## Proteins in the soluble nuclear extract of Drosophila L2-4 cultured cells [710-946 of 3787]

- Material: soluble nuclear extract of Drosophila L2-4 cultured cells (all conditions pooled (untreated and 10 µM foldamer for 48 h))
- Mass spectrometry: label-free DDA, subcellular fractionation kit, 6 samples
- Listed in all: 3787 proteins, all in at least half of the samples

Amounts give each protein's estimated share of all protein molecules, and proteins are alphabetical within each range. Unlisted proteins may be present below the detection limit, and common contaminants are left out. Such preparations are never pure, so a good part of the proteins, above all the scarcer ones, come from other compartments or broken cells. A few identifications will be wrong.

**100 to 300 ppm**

| gene | protein name |
| --- | --- |
| Aats-his | Histidine--tRNA ligase |
| Aats-leu | Leucyl-tRNA synthetase |
| Aats-val | Valine--tRNA ligase |
| ACC | Acetyl-CoA carboxylase |
| Agpat3 | 1-Acylglycerol-3-phosphate O-acyltransferase 3, isoform E |
| Ahcy | Adenosylhomocysteinase |
| AIMP1 | AaRS-interacting multifunctional protein 1 |
| alt | Aluminum tubes, isoform G |
| anon-21Cb | IP13529p |
| anon-WO0172774.89 | Uncharacterized protein, isoform A |
| AP-1-2beta | AP complex subunit beta |
| AP-2alpha | AP-2 complex subunit alpha |
| Ar4 | LD24696p |
| Arc2 | Activity-regulated cytoskeleton associated protein 2 |
| Arf4 | ADP ribosylation factor 4 |
| Arp2 | Actin-related protein 2 |
| Art1 | Arginine methyltransferase 1 |
| atl | Atlastin |
| Atox1 | Antioxidant 1 copper chaperone, isoform A |
| ATPsynO | ATP synthase subunit O, mitochondrial |
| Bap55 | Brahma associated protein 55kD |
| BcDNA:RE30174 | CG16985 protein |
| BcDNA:RE33866 | ATP synthase F1 subunit epsilon |
| BcDNA:RH42907 | MIP21654p |
| Bdbt | Protein Bride of doubletime |
| BEST:GH11240 | AICAR transformylase/inosine monophosphate cyclohydrolase |
| beta-Spec | Spectrin beta chain |
| bor | ATPase family AAA domain-containing protein 3A homolog |
| Bub3 | Bub3, isoform A |
| Cat | Catalase |
| CD98hc | Alpha-glucosidase |
| CG10467-RA | Aldose 1-epimerase |
| CG11005 | LD44221p |
| CG1218 | Histone PARylation factor 1-like |
| CG12259 | Protein FAM50 homolog |
| CG13096 | Ribosomal L1 domain-containing protein CG13096 |
| CG32500 | NFU1 iron-sulfur cluster scaffold homolog, mitochondrial |
| CG32920 | RE23139p1 |
| CG4646 | UPF0587 protein CG4646 |
| CG5412 | Esterase CG5412 |
| CG5902 | Uncharacterized protein CG5902 |
| CG6693 | J domain-containing protein CG6693 |
| CG6724 | Ribosome biogenesis protein WDR12 homolog |
| CG8331-RB | Receptor expression-enhancing protein |
| CG9132 | NECAP-like protein CG9132 |
| CkIIbeta | Casein kinase II subunit beta |
| ClpP | ATP-dependent Clp protease proteolytic subunit |
| clu | Protein clueless |
| Coa7 | Cytochrome c oxidase assembly factor 7 homolog |
| Col4a1 | Collagen alpha-1(IV) chain |
| Coprox | Oxygen-dependent coproporphyrinogen-III oxidase |
| Cpsf5 | Cleavage and polyadenylation specificity factor subunit 5 |
| Ctps | CTP synthase |
| CysRS | Cysteine--tRNA ligase, cytoplasmic |
| D1 | Chromosomal protein D1 |
| Dak1 | UMP-CMP kinase |
| Dci | Dodecenoyl-CoA delta-isomerase |
| DCTN2-p50 | Dynactin subunit 2 |
| Desat1 | Desaturase 1, isoform A |
| Dhpr | Dihydropteridine reductase |
| Dip-B | Dipeptidase B, isoform A |
| Dmel\CG10418 | U6 snRNA-associated Sm-like protein LSm2 |
| Dmel\CG11444 | GM14292p |
| Dmel\CG11790 | GH08893p |
| Dmel\CG15019 | GEO12024p1 |
| Dmel\CG1532 | Glyoxalase domain-containing protein 4 |
| Dmel\CG15432 | GEO11163p1 |
| Dmel\CG17493 | Uncharacterized protein, isoform B |
| Dmel\CG18178 | GH03795p |
| Dmel\CG1890 | Tubulin-specific chaperone A |
| Dmel\CG1902 | SD04017p |
| Dmel\CG31548 | Ketoreductase domain-containing protein |
| Dmel\CG33170 | IP15859p |
| Dmel\CG3847 | LD24968p |
| Dmel\CG4390 | S-formylglutathione hydrolase |
| Dmel\CG4860 | Short-chain specific acyl-CoA dehydrogenase, mitochondrial |
| Dmel\CG5510 | RE50040p |
| Dmel\CG5787 | LD23647p |
| Dmel\CG5854 | LD23561p |
| Dmel\CG6567 | palmitoyl-protein hydrolase |
| Dmel\CG7182 | LD21269p |
| Dmel\CG7632 | SD17025p |
| Dmel\CG8545 | LD11307p |
| Dmel\CG9135 | CG9135 protein |
| Dmel\CG9344 | U6 snRNA-associated Sm-like protein LSm6 |
| Dpm1 | Dolichol-phosphate mannosyltransferase subunit 1 |
| Dref | DNA replication-related element factor, isoform A |
| EG:22E5.5 | Uncharacterized protein, isoform A |
| eIF-1A | Eukaryotic translation initiation factor 4C |
| eIF2A | Eukaryotic translation initiation factor 2A |
| eIF3m | Eukaryotic translation initiation factor 3 subunit M |
| eIF5 | Eukaryotic translation initiation factor 5 |
| Eip55E | Gamma-cystathionase |
| EMC10 | ER membrane protein complex subunit 10 |
| ena | Protein enabled |
| Fen1 | Flap endonuclease 1 |
| flr | Actin-interacting protein 1 |
| Fs(2)Ket | Importin subunit beta |
| Galphas | G protein alpha s subunit |
| Gapdh1 | Glyceraldehyde-3-phosphate dehydrogenase 1 |
| Gfat2 | Glutamine--fructose-6-phosphate transaminase (isomerizing) |
| GlyRS | Glycine--tRNA ligase |
| GS | Glutamate synthase (NADH) |
| GstE7 | Glutathione S transferase E7 |
| GstO3 | Glutathione S transferase O3 |
| Hacl | 2-hydroxyacyl-CoA lyase |
| Hat1 | Histone acetyltransferase type B catalytic subunit |
| HDAC1 | Histone deacetylase HDAC1 |
| Hibadh | 3-hydroxyisobutyrate dehydrogenase, mitochondrial |
| His2A | Histone H2A |
| HP1b | FI06908p |
| Imp | IGF-II mRNA-binding protein, isoform K |
| Irbp18 | GEO08928p1 |
| Ist1 | IST1 homolog |
| jagn | Protein jagunal |
| Jasper | JIL-1 anchoring and stabilizing protein, isoform A |
| Jheh1 | Epoxide hydrolase |
| Jheh2 | Epoxide hydrolase |
| Klp10A | Kinesin-like protein Klp10A |
| l(1)G0334 | Pyruvate dehydrogenase E1 component subunit alpha |
| lap | Phosphatidylinositol-binding clathrin assembly protein LAP |
| LKR | Lysine ketoglutarate reductase/saccharopine dehydrogenase, isoform A |
| LSm-4-RB | U6 snRNA-associated Sm-like protein LSm4 |
| LSm1 | U6 snRNA-associated Sm-like protein LSm1 |
| LSm3 | U6 snRNA-associated Sm-like protein LSm3 |
| LSm7 | U6 snRNA-associated Sm-like protein LSm7 |
| Mad1 | FI09619p |
| mago | Protein mago nashi |
| mahe | RNA helicase |
| MAP1A | Methionine aminopeptidase |
| Map60 | LD02709p |
| mbo | Nuclear pore complex protein Nup88 |
| Mccc1 | GM14617p |
| Membrin | Probable Golgi SNAP receptor complex member 2 |
| mge | Mitochondrial import receptor subunit TOM22 homolog |
| Mkk4 | MAP kinase kinase 4, isoform A |
| mRpS34 | Mitochondrial ribosomal protein S34 |
| muc | Dihydrolipoamide acetyltransferase component of pyruvate dehydrogenase complex |
| Nasp | Nuclear autoantigenic sperm protein homolog |
| ND-18 | NADH dehydrogenase [ubiquinone] iron-sulfur protein 4, mitochondrial |
| ND-SGDH | Complex I-SGDH |
| Nle | Protein Notchless |
| nmd | GH08677p |
| Nmd3 | 60S ribosomal export protein NMD3 |
| Nmdmc | Bifunctional methylenetetrahydrofolate dehydrogenase/cyclohydrolase, mitochondrial |
| NO66 | Bifunctional lysine-specific demethylase and histidyl-hydroxylase NO66 |
| Non2 | LD45195p |
| Non3 | Ribosome production factor 2 homolog |
| nonA | Protein no-on-transient A |
| Nop60B | H/ACA ribonucleoprotein complex subunit 4 |
| nrm | Nurim homolog |
| nrv1 | Sodium/potassium-transporting ATPase subunit beta-1 |
| Nup107 | Nuclear pore complex protein Nup107 |
| Nup43 | Nucleoporin 43kD |
| Nup54 | Probable nucleoporin Nup54 |
| Nup62 | Nuclear pore glycoprotein p62 |
| Nup98-96 | Nuclear pore complex protein Nup98-Nup96 |
| Opa1 | Dynamin-like 120 kDa protein, mitochondrial |
| Otud6 | ubiquitinyl hydrolase 1 |
| p47 | NSFL1 cofactor p47 |
| Pak | Serine/threonine-protein kinase Pak |
| PDCD-5 | GEO07442p1 |
| Pef | GH27120p |
| pepCG10602 | Leukotriene A(4) hydrolase |
| Pfdn6 | Probable prefoldin subunit 6 |
| pic | DNA damage-binding protein 1 |
| Pisd | Phosphatidylserine decarboxylase proenzyme, mitochondrial |
| pit | Probable ATP-dependent RNA helicase pitchoune |
| pix | Protein Pixie |
| Pmm2 | Phosphomannomutase |
| Prosalpha3 | Proteasome subunit alpha type-4 |
| Prosalpha5 | Proteasome subunit alpha type-5 |
| Prosbeta6 | Proteasome subunit beta type-1 |
| Prx2540-2 | 1-Cys peroxiredoxin |
| Prx6005 | 1-Cys peroxiredoxin |
| Psa | Puromycin-sensitive aminopeptidase |
| Psat | Phosphoserine aminotransferase |
| Pvr | PDGF-and VEGF-receptor related, isoform O |
| r-l | Uridine 5'-monophosphate synthase |
| Rab5 | Ras-related protein Rab5 |
| Rab8 | LD44762p |
| Ras64B | Ras-like protein 2 |
| RfC4 | Replication factor C subunit 2 |
| RhoGAP92B | Rho GTPase-activating protein 92B |
| RhoL | Ras-like GTP-binding protein RhoL |
| Rpb5 | RPB5 homolog |
| RpL7-like | IP16805p |
| Rpt3 | 26S proteasome regulatory complex subunit p48A |
| Rrp40 | Exosome complex component RRP40 |
| Sbds | Ribosome maturation protein SBDS |
| Sc2 | Very-long-chain enoyl-CoA reductase |
| SC35 | LD32469p |
| Sccpdh2 | RH49330p |
| Scot | Succinyl-CoA:3-ketoacid-coenzyme A transferase, mitochondrial |
| ScpX | Acetyl-CoA C-myristoyltransferase |
| sds22 | GH07711p |
| sea | Citrate transport protein |
| Sh3beta | SH3 domain-binding glutamic acid-rich protein homolog |
| shv | DnaJ homolog shv |
| sle | Protein slender lobes |
| SMAP | FI20236p1 |
| Sqor | Sulfide:quinone oxidoreductase, mitochondrial |
| Srlp | LP03547p |
| Srp14 | Signal recognition particle 14 kDa protein |
| Srp54k | Signal recognition particle 54 kDa protein |
| SrpRalpha | Signal recognition particle receptor subunit alpha homolog |
| Stoml2 | IP15825p |
| su(f) | Protein suppressor of forked |
| Sucb | Succinate--CoA ligase |
| Synd | Syndapin, isoform C |
| TFAM | LD40493p |
| Torsin | Torsin-like protein |
| TppII | Tripeptidyl-peptidase 2 |
| trsn | Component 3 of promoter of RISC |
| Tsp42Ed | Tetraspanin |
| U2A | Probable U2 small nuclear ribonucleoprotein A' |
| U2af50 | Splicing factor U2AF 50 kDa subunit |
| Ubqn | Ubiquilin-like protein |
| Uch-L5 | Ubiquitin carboxyl-terminal hydrolase |
| Uck | Uridine-cytidine kinase |
| Ufm1 | Ubiquitin-fold modifier 1 |
| Uggt | UDP-glucose:glycoprotein glucosyltransferase |
| UGP | UTP--glucose-1-phosphate uridylyltransferase |
| Ugt317A1 | RE07815p |
| Urod | Uroporphyrinogen decarboxylase |
| Usp10 | ubiquitinyl hydrolase 1 |
| Vha14-1 | V-type proton ATPase subunit F 1 |
| Vha36-1 | V-type proton ATPase subunit D 1 |
| VhaSFD | V-type proton ATPase subunit H |
| Vps2 | RH72336p |
| Vps29 | Vacuolar protein sorting-associated protein 29 |
| Wbp2 | WW domain binding protein 2, isoform F |
| Ykt6 | LD34211p |
| yps | LD37574p |
| Zasp52 | PDZ and LIM domain protein Zasp |
| zda | Peptidylprolyl isomerase |
| zetaCOP | NADH-cytochrome b5 reductase |